## Caenorhabditis elegans Probable 2,4-dienoyl-CoA reductase 3 [(3E)-enoyl-CoA-producing] (decr-1.3)

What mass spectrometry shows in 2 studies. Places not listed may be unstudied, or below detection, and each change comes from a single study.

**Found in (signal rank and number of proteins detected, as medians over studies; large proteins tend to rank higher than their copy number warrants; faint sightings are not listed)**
  intestine [no. 1200 of 2100 (1 study)]
  young adult [no. 2600 of 5400 (1 study)]

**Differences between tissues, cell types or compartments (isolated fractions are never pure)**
  gonad vs intestine, single-worm tissue [Caenorhabditis elegans]: 7.7× lower (n=6)
  gonad vs intestine, tissue pooled from five worms [Caenorhabditis elegans]: 19× lower (n=4)